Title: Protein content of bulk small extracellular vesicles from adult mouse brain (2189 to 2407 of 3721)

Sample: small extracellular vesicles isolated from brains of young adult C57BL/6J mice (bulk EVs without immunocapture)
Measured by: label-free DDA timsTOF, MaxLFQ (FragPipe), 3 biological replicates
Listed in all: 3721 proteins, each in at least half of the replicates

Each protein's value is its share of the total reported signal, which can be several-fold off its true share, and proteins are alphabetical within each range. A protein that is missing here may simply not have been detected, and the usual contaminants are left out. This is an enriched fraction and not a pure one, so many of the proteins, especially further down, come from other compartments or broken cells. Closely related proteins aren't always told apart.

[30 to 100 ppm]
symbol	accession	protein
Aacs	Q9D2R0	Acetoacetyl-CoA synthetase
Abca5	Q8K448	Cholesterol transporter ABCA5
Abca9	Q8K449	ATP-binding cassette sub-family A member 9
Abcb9	Q9JJ59	ABC-type oligopeptide transporter ABCB9
Abcc1	O35379	Multidrug resistance-associated protein 1
Acap2	Q6ZQK5	Arf-GAP with coiled-coil, ANK repeat and PH domain-containing protein 2
Acta1	P68134	Actin, alpha skeletal muscle
Adcy2	Q80TL1	Adenylate cyclase type 2
Add2	Q9QYB8	Beta-adducin
Adgrg1	Q8K209	Adhesion G-protein coupled receptor G1
Adgrl3	Q80TS3	Adhesion G protein-coupled receptor L3
Afdn	Q9QZQ1	Afadin
Agpat5	Q9D1E8	1-acyl-sn-glycerol-3-phosphate acyltransferase epsilon
Ak5	Q920P5	Adenylate kinase isoenzyme 5
Alg11	Q3TZM9	GDP-Man:Man(3)GlcNAc(2)-PP-Dol alpha-1,2-mannosyltransferase
Ank3	G5E8K5	Ankyrin-3
Ap3m2	Q8R2R9	AP-3 complex subunit mu-2
Apob	E9Q414	Apolipoprotein B-100
Appl1	Q8K3H0	DCC-interacting protein 13-alpha
Araf	P04627	Serine/threonine-protein kinase A-Raf
Arcn1	Q5XJY5	Coatomer subunit delta
Arf2	Q8BSL7	ADP-ribosylation factor 2
Arfip2	Q8K221	Arfaptin-2
Arhgap32	Q811P8	Rho GTPase-activating protein 32
Arhgap35	Q91YM2	Rho GTPase-activating protein 35
Arl1	P61211	ADP-ribosylation factor-like protein 1
Arrb1	Q8BWG8	Beta-arrestin-1
Astn1	Q61137	Astrotactin-1
Atox1	O08997	Copper transport protein ATOX1
Atp4a	Q64436	Potassium-transporting ATPase alpha chain 1
Atp9b	P98195	Probable phospholipid-transporting ATPase IIB
Cacnb1	Q8R3Z5	Voltage-dependent L-type calcium channel subunit beta-1
Cacnb4	Q8R0S4	Voltage-dependent L-type calcium channel subunit beta-4
Cacng2	O88602	Voltage-dependent calcium channel gamma-2 subunit
Caskin1	Q6P9K8	Caskin-1
Cdc42bpa	Q3UU96	Serine/threonine-protein kinase MRCK alpha
Chga	P26339	Chromogranin-A
Chmp5	Q9D7S9	Charged multivesicular body protein 5
Chrm1	P12657	Muscarinic acetylcholine receptor M1
Clasp1	Q80TV8	CLIP-associating protein 1
Cnksr2	Q80YA9	Connector enhancer of kinase suppressor of ras 2
Cnnm1	Q0GA42	Metal transporter CNNM1
Cntnap4	Q99P47	Contactin-associated protein-like 4
Cox5b	P19536	Cytochrome c oxidase subunit 5B, mitochondrial
Crbn	Q8C7D2	Protein cereblon
Crtac1	Q8R555	Cartilage acidic protein 1
Csnk1a1	Q8BK63	Casein kinase I isoform alpha
Cybc1	Q3TYS2	Cytochrome b-245 chaperone 1
Cyp2s1	Q9DBX6	Cytochrome P450 2S1
Cyth2	P63034	Cytohesin-2
Dag1	Q62165	Dystroglycan 1
Dctn3	Q9Z0Y1	Dynactin subunit 3
Ddb1	Q3U1J4	DNA damage-binding protein 1
Ddx3x	Q62167	ATP-dependent RNA helicase DDX3X
Dgke	Q9R1C6	Diacylglycerol kinase epsilon
Dhcr24	Q8VCH6	Delta(24)-sterol reductase
Dhx30	Q99PU8	ATP-dependent RNA helicase DHX30
Diaph1	O08808	Protein diaphanous homolog 1
Dnajb5	O89114	DnaJ homolog subfamily B member 5
Dock3	Q8CIQ7	Dedicator of cytokinesis protein 3
Dtna	Q9D2N4	Dystrobrevin alpha
Dusp3	Q9D7X3	Dual specificity protein phosphatase 3
Dync1i1	O88485	Cytoplasmic dynein 1 intermediate chain 1
Ecpas	Q6PDI5	Proteasome adapter and scaffold protein ECM29
Efcab14	Q8BGQ6	EF-hand calcium-binding domain-containing protein 14
Efnb3	O35393	Ephrin-B3
Egfr	Q01279	Epidermal growth factor receptor
Eif3b	Q8JZQ9	Eukaryotic translation initiation factor 3 subunit B
Eif4a1	P60843	Eukaryotic initiation factor 4A-I
Elapor1	A2AFS3	Endosome/lysosome-associated apoptosis and autophagy regulator 1
Elfn2	Q68FM6	Protein phosphatase 1 regulatory subunit 29
Elmo2	Q8BHL5	Engulfment and cell motility protein 2
Elovl5	Q8BHI7	Very long chain fatty acid elongase 5
Entpd6	Q3U0P5	Ectonucleoside triphosphate diphosphohydrolase 6
Epb41	P48193	Protein 4.1
Epn3	Q91W69	Epsin-3
Erc2	Q6PH08	ERC protein 2
Exoc4	O35382	Exocyst complex component 4
Exog	Q8C163	Nuclease EXOG, mitochondrial
Extl3	Q9WVL6	Exostosin-like 3
Fam171a2	A2A699	Protein FAM171A2
Fam171b	Q14CH0	Protein FAM171B
Fcgr2	P08101	Low affinity immunoglobulin gamma Fc region receptor II
Fcgrt	Q61559	IgG receptor FcRn large subunit p51
Fgfr3	Q61851	Fibroblast growth factor receptor 3
Fh	P97807	Fumarate hydratase, mitochondrial
Fitm2	P59266	Acyl-coenzyme A diphosphatase FITM2
Fkbp4	P30416	Peptidyl-prolyl cis-trans isomerase FKBP4
G6pdx	Q00612	Glucose-6-phosphate 1-dehydrogenase X
Gabarapl1	Q8R3R8	Gamma-aminobutyric acid receptor-associated protein-like 1
Gdap1	O88741	Ganglioside-induced differentiation-associated protein 1
Gfpt1	P47856	Glutamine--fructose-6-phosphate aminotransferase [isomerizing] 1
Ggt1	Q60928	Glutathione hydrolase 1 proenzyme
Gk	Q64516	Glycerol kinase
Gmps	Q3THK7	GMP synthase [glutamine-hydrolyzing]
Gphn	Q8BUV3	Gephyrin
Gpr180	Q8BPS4	Integral membrane protein GPR180
Gprc5b	Q923Z0	G-protein coupled receptor family C group 5 member B
Grik3	B1AS29	Glutamate receptor ionotropic, kainate 3
Grn	P28798	Progranulin
Gsdma	Q9EST1	Gasdermin-A
Homer1	Q9Z2Y3	Homer protein homolog 1
Iars1	Q8BU30	Isoleucine--tRNA ligase, cytoplasmic
Idh3g	P70404	Isocitrate dehydrogenase [NAD] subunit gamma 1, mitochondrial
Itpa	Q9D892	Inosine triphosphate pyrophosphatase
Kcnd2	Q9Z0V2	A-type voltage-gated potassium channel KCND2
Kcnj3	P63250	G protein-activated inward rectifier potassium channel 1
Lgals1	P16045	Galectin-1
Lgals3bp	Q07797	Galectin-3-binding protein
Lgalsl	Q8VED9	Galectin-related protein
Lgmn	O89017	Legumain
Llgl1	Q80Y17	Lethal(2) giant larvae protein homolog 1
Lrba	Q9ESE1	Lipopolysaccharide-responsive and beige-like anchor protein
Lrrc4b	P0C192	Leucine-rich repeat-containing protein 4B
Lrrtm1	Q8K377	Leucine-rich repeat transmembrane neuronal protein 1
Magi1	Q6RHR9	Membrane-associated guanylate kinase, WW and PDZ domain-containing protein 1
Man2b1	O09159	Lysosomal alpha-mannosidase
Map1s	Q8C052	Microtubule-associated protein 1S
Map6	Q7TSJ2	Microtubule-associated protein 6
Mboat2	Q8R3I2	Membrane-bound glycerophospholipid O-acyltransferase 2
Mest	Q07646	Mesoderm-specific transcript protein
Mgrn1	Q9D074	E3 ubiquitin-protein ligase MGRN1
Mical3	Q8CJ19	[F-actin]-monooxygenase MICAL3
Mon2	Q80TL7	Protein MON2 homolog
Mospd2	Q9CWP6	Motile sperm domain-containing protein 2
Mrpl11	Q9CQF0	Large ribosomal subunit protein uL11m
Mrpl23	O35972	Large ribosomal subunit protein uL23m
Myof	Q69ZN7	Myoferlin
Nagpa	Q8BJ48	N-acetylglucosamine-1-phosphodiester alpha-N-acetylglucosaminidase
Ndufb10	Q9DCS9	NADH dehydrogenase [ubiquinone] 1 beta subcomplex subunit 10
Ndufv1	Q91YT0	NADH dehydrogenase [ubiquinone] flavoprotein 1, mitochondrial
Necab2	Q91ZP9	N-terminal EF-hand calcium-binding protein 2
Nlgn1	Q99K10	Neuroligin-1
Nrp1	P97333	Neuropilin-1
Nrsn1	P97799	Neurensin-1
Nrxn2	E9Q7X7	Neurexin-2
Ogfrl1	Q8VE52	Opioid growth factor receptor-like protein 1
Pafah1b3	Q61205	Platelet-activating factor acetylhydrolase IB subunit alpha1
Paqr4	Q9JJE4	Progestin and adipoQ receptor family member 4
Pcbd1	P61458	Pterin-4-alpha-carbinolamine dehydratase
Pde8b	E9Q4S1	High affinity cAMP-specific and IBMX-insensitive 3',5'-cyclic phosphodiesterase 8B
Pgbd5	D3YZI9	PiggyBac transposable element-derived protein 5
Pgs1	Q8BHF7	CDP-diacylglycerol--glycerol-3-phosphate 3-phosphatidyltransferase, mitochondrial
Phb1	P67778	Prohibitin 1
Plcl1	Q3USB7	Inactive phospholipase C-like protein 1
Plekhb2	Q9QZC7	Pleckstrin homology domain-containing family B member 2
Plpbp	Q9Z2Y8	Pyridoxal phosphate homeostasis protein
Pltp	P55065	Phospholipid transfer protein
Pmm1	O35621	Phosphomannomutase 1
Ppfia3	P60469	Liprin-alpha-3
Ppp1r1b	Q60829	Protein phosphatase 1 regulatory subunit 1B
Ppp2cb	P62715	Serine/threonine-protein phosphatase 2A catalytic subunit beta isoform
Prkag1	O54950	5'-AMP-activated protein kinase subunit gamma-1
Prkcd	P28867	Protein kinase C delta type
Psme2	P97372	Proteasome activator complex subunit 2
Ptdss2	Q9Z1X2	Phosphatidylserine synthase 2
Ptpa	P58389	Serine/threonine-protein phosphatase 2A activator
Ptpre	P49446	Receptor-type tyrosine-protein phosphatase epsilon
Rab13	Q9DD03	Ras-related protein Rab-13
Rab3gap1	Q80UJ7	Rab3 GTPase-activating protein catalytic subunit
Rad23b	P54728	UV excision repair protein RAD23 homolog B
Rangap1	P46061	Ran GTPase-activating protein 1
Rapgef4	Q9EQZ6	Rap guanine nucleotide exchange factor 4
Rbfox1	Q9JJ43	RNA binding protein fox-1 homolog 1
Rbp1	Q00915	Retinol-binding protein 1
Rgma	Q6PCX7	Repulsive guidance molecule A
Rgs17	Q9QZB0	Regulator of G-protein signaling 17
Rimoc1	Q8BR90	RAB7A-interacting MON1-CCZ1 complex subunit 1
RO60	O08848	RNA-binding protein Ro60
Rpp40	Q8R1F9	Ribonuclease P protein subunit p40
Rraga	Q80X95	Ras-related GTP-binding protein A
Sbds	P70122	Ribosome maturation protein SBDS
Selenbp1	P17563	Methanethiol oxidase
Serpine2	Q07235	Glia-derived nexin
Serpinh1	P19324	Serpin H1
Set	Q9EQU5	Protein SET
Sigmar1	O55242	Sigma non-opioid intracellular receptor 1
Slc17a8	Q8BFU8	Vesicular glutamate transporter 3
Slc20a2	Q80UP8	Sodium-dependent phosphate transporter 2
Slco1c1	Q9ERB5	Solute carrier organic anion transporter family member 1C1
Smap2	Q7TN29	Stromal membrane-associated protein 2
Smpd3	Q9JJY3	Sphingomyelin phosphodiesterase 3
Smpdl3b	P58242	Acid sphingomyelinase-like phosphodiesterase 3b
Snf8	Q9CZ28	Vacuolar-sorting protein SNF8
Snph	Q80U23	Syntaphilin
Snrnp200	Q6P4T2	U5 small nuclear ribonucleoprotein 200 kDa helicase
Snrpd2	P62317	Small nuclear ribonucleoprotein Sm D2
Snrpd3	P62320	Small nuclear ribonucleoprotein Sm D3
Sppl2a	Q9JJF9	Signal peptide peptidase-like 2A
Srgap1	Q91Z69	SLIT-ROBO Rho GTPase-activating protein 1
Srgap3	Q812A2	SLIT-ROBO Rho GTPase-activating protein 3
St8sia3	Q64689	Alpha-N-acetylneuraminate alpha-2,8-sialyltransferase ST8SIA3
Stk11	Q9WTK7	Serine/threonine-protein kinase STK11
Strap	Q9Z1Z2	Serine-threonine kinase receptor-associated protein
Strn4	P58404	Striatin-4
Suclg1	Q9WUM5	Succinate--CoA ligase [ADP/GDP-forming] subunit alpha, mitochondrial
Syvn1	Q9DBY1	E3 ubiquitin-protein ligase synoviolin
Tapt1	Q4VBD2	Transmembrane anterior posterior transformation protein 1
Tbc1d10a	P58802	TBC1 domain family member 10A
Tbca	P48428	Tubulin-specific chaperone A
Tecpr1	Q80VP0	Tectonin beta-propeller repeat-containing protein 1
Tmem259	Q8CIV2	Membralin
Tmod2	Q9JKK7	Tropomodulin-2
Trappc5	Q9CQA1	Trafficking protein particle complex subunit 5
Trim9	Q8C7M3	E3 ubiquitin-protein ligase TRIM9
Tspan5	P62080	Tetraspanin-5
Txnrd1	Q9JMH6	Thioredoxin reductase 1, cytoplasmic
Uba3	Q8C878	NEDD8-activating enzyme E1 catalytic subunit
Uba52	P62984	Ubiquitin-ribosomal protein eL40 fusion protein
Ube3b	Q9ES34	Ubiquitin-protein ligase E3B
Ube4b	Q9ES00	Ubiquitin conjugation factor E4 B
Usp24	B1AY13	Ubiquitin carboxyl-terminal hydrolase 24
Usp7	Q6A4J8	Ubiquitin carboxyl-terminal hydrolase 7
Vps28	Q9D1C8	Vacuolar protein sorting-associated protein 28 homolog
Vps4b	P46467	Vacuolar protein sorting-associated protein 4B
Wdr13	Q91V09	WD repeat-containing protein 13
Xpnpep1	Q6P1B1	Xaa-Pro aminopeptidase 1
Xpo1	Q6P5F9	Exportin-1
Yes1	Q04736	Tyrosine-protein kinase Yes